## CRAT, carnitine O-acetyltransferase, Equus caballus

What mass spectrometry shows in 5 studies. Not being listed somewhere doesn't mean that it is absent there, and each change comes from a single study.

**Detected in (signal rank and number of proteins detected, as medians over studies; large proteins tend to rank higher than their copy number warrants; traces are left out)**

right ventricle: no. 110 of 4600 (1 study)
left ventricle: no. 110 of 3600 (2 studies)
left atrium: no. 120 of 3100 (3 studies, 120 to 280)
right atrium: no. 130 of 3900 (2 studies, 130 to 140)
endometrium: no. 1400 of 2000 (1 study)
common digital extensor tendon: no. 2600 of 3800 (1 study)
superficial digital flexor tendon: no. 2900 of 4600 (1 study)